plxna3 (Plexin A3) in Danio rerio

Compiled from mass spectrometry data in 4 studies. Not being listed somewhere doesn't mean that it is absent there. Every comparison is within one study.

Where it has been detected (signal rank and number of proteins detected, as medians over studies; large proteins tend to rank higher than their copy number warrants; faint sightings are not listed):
* retina: no. 700 of 1300 (1 study)
* larva: no. 1800 of 6000 (1 study)
* embryo: no. 2400 of 7700 (1 study)

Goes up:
* zebrafish PAC2 embryonic cell line cultured cells; day 28 (late stationary phase) vs day 4 (early exponential phase): 2.1x (n=3)